== DDB2 – Protein DAMAGED DNA-BINDING 2 in Arabidopsis thaliana [Q6NQ88] ==

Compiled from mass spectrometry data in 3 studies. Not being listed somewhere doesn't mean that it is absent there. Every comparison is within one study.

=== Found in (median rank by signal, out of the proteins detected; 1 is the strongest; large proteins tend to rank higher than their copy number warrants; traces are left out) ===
• seedling | rank 3800 of 5800 (1 study)
• seed | rank 5000 of 7800 (1 study)

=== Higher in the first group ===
• leaves of mature rosette of Arabidopsis thaliana | ciaf1-1 mutant vs wild type Col-0 | 1.6x (n=2)